Title: SEC23B Protein transport protein SEC23, Sus scrofa

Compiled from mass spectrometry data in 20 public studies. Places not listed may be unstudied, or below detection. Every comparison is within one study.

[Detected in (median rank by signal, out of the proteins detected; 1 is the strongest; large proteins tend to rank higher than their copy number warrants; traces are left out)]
- pancreas: #270 of 6500 (2 studies, 230 to 300)
- pituitary gland: #470 of 6400 (1 study)
- liver: #680 of 5600 (1 study)
- duodenum: #540 of 3500 (1 study)
- stomach pylorus: #520 of 3000 (1 study)
- ileum: #550 of 3300 (1 study)
- stomach fundus: #500 of 2400 (1 study)
- IPEC-J2 cells: #480 of 2000 (1 study)
- jejunum: #670 of 3500 (1 study)
- IPEC-J2 cells (Sus scrofa with Salmonella enterica): #550 of 2100 (1 study)
- distal colon: #740 of 3200 (1 study)
- endometrium: #1100 of 5100 (1 study)
- proximal colon: #1000 of 3500 (1 study)
- cecum: #1100 of 3500 (1 study)
- pancreatic ductal organoids: #1800 of 8300 (1 study)
- lung: #1600 of 6100 (1 study)
- vocal fold: #1000 of 1600 (1 study)
- kidney: #1500 of 3300 (1 study)
- peripheral blood mononuclear cells: #1400 of 2800 (1 study)
- anterior pituitary cells: #2300 of 6400 (1 study)
- airway leukocytes: #1500 of 2400 (1 study)
- lung lower lobe: #1800 of 3200 (1 study)
- granulosa cells: #2100 of 4300 (1 study)
- lung upper lobe: #1700 of 2900 (1 study)
- lung: #2200 of 4600 (1 study)
- right atrium: #3100 of 5200 (1 study)
- left ventricle: #3300 of 5000 (1 study)
- right ventricle: #3400 of 5000 (1 study)

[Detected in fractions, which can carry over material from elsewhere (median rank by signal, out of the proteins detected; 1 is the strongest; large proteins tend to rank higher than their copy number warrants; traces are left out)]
- gastric parietal cells, tubulovesicles: #600 of 2400 (1 study)
- gastric parietal cells, stimulation-associated vesicles: #670 of 2400 (1 study)

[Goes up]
- jejunum of 7-day-old piglets; PEDV infection vs uninfected control: 1.8-fold (n=7)